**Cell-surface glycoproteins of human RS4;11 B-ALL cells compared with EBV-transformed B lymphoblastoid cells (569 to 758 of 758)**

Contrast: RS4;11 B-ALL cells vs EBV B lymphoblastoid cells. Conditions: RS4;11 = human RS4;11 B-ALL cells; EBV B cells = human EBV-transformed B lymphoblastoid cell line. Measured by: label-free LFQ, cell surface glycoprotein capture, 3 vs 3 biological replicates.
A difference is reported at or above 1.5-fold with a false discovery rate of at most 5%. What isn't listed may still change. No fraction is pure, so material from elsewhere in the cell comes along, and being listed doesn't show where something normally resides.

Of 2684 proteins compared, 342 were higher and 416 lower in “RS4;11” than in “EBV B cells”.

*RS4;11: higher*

| Symbol | Fold change | Same direction in |
| --- | --- | --- |
| FLNB | 2.5× | 3/3 |
| SLC1A4 | 2.5× | 3/3 |
| NASP | 2.4× | 3/3 |
| IGSF8 | 2.4× | 3/3 |
| ADAM17 | 2.4× | 3/3 |
| HNRNPDL | 2.4× | 3/3 |
| GNAS | 2.4× | 3/3 |
| TAMM41 | 2.4× | 3/3 |
| SDCBP | 2.4× | 3/3 |
| ZNF326 | 2.4× | 3/3 |
| YWHAQ | 2.4× | 3/3 |
| ZNF3 | 2.3× | 3/3 |
| HNRNPH2 | 2.3× | 3/3 |
| ITGA4 | 2.3× | 3/3 |
| PLS3 | 2.3× | 3/3 |
| EHMT1 | 2.3× | 3/3 |
| LAIR1 | 2.3× | 3/3 |
| BAZ1B | 2.3× | 3/3 |
| NLGN4X/NLGN4Y | 2.2× | 3/3 |
| WDR76 | 2.2× | 3/3 |
| AKAP8L | 2.2× | 3/3 |
| DERL1 | 2.2× | 3/3 |
| KIFC1 | 2.2× | 3/3 |
| POLRMT | 2.2× | 3/3 |
| EPHA2 | 2.2× | 3/3 |
| ZMYM3 | 2.2× | 3/3 |
| SLC39A6 | 2.2× | 3/3 |
| TRIM25 | 2.2× | 3/3 |
| TRIM28 | 2.2× | 3/3 |
| SCRIB | 2.1× | 3/3 |
| CNBP | 2.1× | 3/3 |
| PDCD6IP | 2.1× | 3/3 |
| PRDX6 | 2.1× | 3/3 |
| SLC4A7 | 2.1× | 3/3 |
| STX4 | 2.1× | 3/3 |
| CXCR4 | 2.1× | 3/3 |
| EPB41 | 2.1× | 3/3 |
| SLC39A10 | 2.1× | 3/3 |
| EMB | 2.1× | 3/3 |
| DUT | 2× | 3/3 |
| HLTF | 2× | 3/3 |
| TAOK3 | 2× | 2/2 |
| DNAJB6 | 2× | 3/3 |
| NAT10 | 2× | 3/3 |
| HDAC2 | 2× | 3/3 |
| FASN | 2× | 3/3 |
| ZNF574 | 2× | 3/3 |
| RFC1 | 2× | 3/3 |
| SLC3A2 | 1.9× | 3/3 |
| ADNP | 1.9× | 3/3 |
| LAS1L | 1.9× | 3/3 |
| DHX9 | 1.9× | 3/3 |
| SP1 | 1.8× | 3/3 |
| SERINC1 | 1.8× | 3/3 |
| LRRC8D | 1.8× | 3/3 |
| LBR | 1.8× | 3/3 |
| NOL8 | 1.8× | 3/3 |
| DAG1 | 1.8× | 3/3 |
| HNRNPF | 1.7× | 3/3 |
| SMARCA5 | 1.7× | 3/3 |
| MAPK14 | 1.5× | 3/3 |

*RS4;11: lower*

| Symbol | Fold change | Same direction in |
| --- | --- | --- |
| LY9 | 3.3× | 3/3 |
| SDF2L1 | 3.3× | 3/3 |
| LRCH1 | 3.3× | 3/3 |
| PIK3R4 | 3.3× | 3/3 |
| EVI2B | 3.3× | 3/3 |
| JAM2 | 3.2× | 3/3 |
| MAP1B | 3.2× | 3/3 |
| ARL6IP1 | 3.2× | 2/2 |
| ANTXR2 | 3.1× | 2/2 |
| PRKCD | 3.1× | 3/3 |
| SLC2A5 | 3.1× | 3/3 |
| ARPC1B | 3.1× | 3/3 |
| BCKDHA | 3.1× | 3/3 |
| MGAT2 | 3.1× | 3/3 |
| SYPL1 | 3× | 2/2 |
| GOLIM4 | 3× | 3/3 |
| IFNAR1 | 3× | 3/3 |
| ERO1A | 2.9× | 3/3 |
| SEC23B | 2.9× | 3/3 |
| SRPRA | 2.9× | 3/3 |
| DOCK2 | 2.9× | 3/3 |
| ACTR3 | 2.8× | 3/3 |
| MAN1A2 | 2.8× | 2/2 |
| ATP1A1 | 2.8× | 3/3 |
| RAC2 | 2.8× | 3/3 |
| APOOL | 2.7× | 2/2 |
| ARHGEF1 | 2.7× | 3/3 |
| QRICH1 | 2.7× | 3/3 |
| B3GAT3 | 2.7× | 3/3 |
| IKZF2 | 2.6× | 3/3 |
| THEM6 | 2.6× | 3/3 |
| SPCS2 | 2.6× | 3/3 |
| MYO9B | 2.6× | 3/3 |
| FSCN1 | 2.5× | 3/3 |
| SLC25A4 | 2.5× | 3/3 |
| LY75 | 2.5× | 3/3 |
| AP3B1 | 2.4× | 3/3 |
| POR | 2.4× | 3/3 |
| HUWE1 | 2.4× | 3/3 |
| SLC15A4 | 2.4× | 3/3 |
| ARL1 | 2.4× | 3/3 |
| ITGB3 | 2.4× | 3/3 |
| AGPAT5 | 2.4× | 3/3 |
| LCP1 | 2.4× | 3/3 |
| AP3D1 | 2.4× | 3/3 |
| PSME2 | 2.3× | 3/3 |
| SPTLC2 | 2.3× | 3/3 |
| SND1 | 2.3× | 3/3 |
| DIS3 | 2.3× | 3/3 |
| CORO1A | 2.2× | 3/3 |
| CARM1 | 2.2× | 3/3 |
| DNAJA3 | 2.2× | 3/3 |
| COPE | 2.2× | 3/3 |
| CD59 | 2.2× | 3/3 |
| HDLBP | 2.2× | 3/3 |
| ARPC3 | 2.2× | 3/3 |
| ERGIC3 | 2.2× | 3/3 |
| FLOT2 | 2.2× | 3/3 |
| ACOT9 | 2.2× | 3/3 |
| MGAT1 | 2.2× | 3/3 |
| ALG1 | 2.2× | 3/3 |
| ZFPL1 | 2.2× | 3/3 |
| VCP | 2.1× | 3/3 |
| SEPTIN1 | 2.1× | 3/3 |
| MICOS13 | 2.1× | 3/3 |
| SYK | 2.1× | 3/3 |
| COX15 | 2.1× | 3/3 |
| CAPZA1 | 2× | 3/3 |
| FLOT1 | 2× | 3/3 |
| ALCAM | 2× | 3/3 |
| RARS2 | 2× | 3/3 |
| EIF4G1 | 2× | 3/3 |
| NUCB1 | 2× | 3/3 |
| PML | 2× | 3/3 |
| MCM6 | 2× | 3/3 |
| PEX3 | 2× | 2/2 |
| CRYZ | 1.9× | 2/2 |
| SLC25A20 | 1.9× | 3/3 |
| GK/GK3 | 1.9× | 3/3 |
| SPTLC1 | 1.8× | 3/3 |
| MCM4 | 1.8× | 3/3 |
| PGM3 | 1.7× | 3/3 |
| HSPA5 | 1.7× | 3/3 |

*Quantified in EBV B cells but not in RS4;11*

| Gene name | Replicates detected |
| --- | --- |
| SEC24A | 3/3 |
| LMO7 | 3/3 |
| TOLLIP | 3/3 |
| EXOC6 | 3/3 |
| ARFGEF2 | 3/3 |
| REL | 3/3 |
| ORC4 | 3/3 |
| TMEM87B | 3/3 |
| VASP | 3/3 |
| DYNC1I2 | 3/3 |
| RBM12 | 3/3 |
| TGFB1 | 3/3 |
| SLC33A1 | 3/3 |
| RABL3 | 3/3 |
| TBXAS1 | 3/3 |
| SNX8 | 3/3 |
| MSMO1 | 3/3 |
| BAX | 3/3 |
| MSH3 | 3/3 |
| DAAM1 | 3/3 |
| CD180 | 3/3 |
| FN3KRP | 3/3 |
| CTDP1 | 3/3 |
| LIMD1 | 3/3 |
| GTF3A | 3/3 |
| TMED3 | 3/3 |
| CWF19L1 | 3/3 |
| ARFGAP3 | 3/3 |
| SMARCAL1 | 3/3 |
| JAG1 | 3/3 |
| CHUK | 3/3 |
| BASP1 | 3/3 |
| SDC4 | 3/3 |
| SRR | 3/3 |
| GORASP2 | 3/3 |
| SP140/SP140L | 3/3 |
| PIGB | 3/3 |
| PLD1 | 3/3 |
| FHOD1 | 3/3 |
| FRMD4A | 3/3 |
| GOLGA2 | 3/3 |
| LASP1 | 3/3 |
| GPHN | 3/3 |
| WDR91 | 3/3 |
| SPG11 | 3/3 |
| RABGAP1L | 3/3 |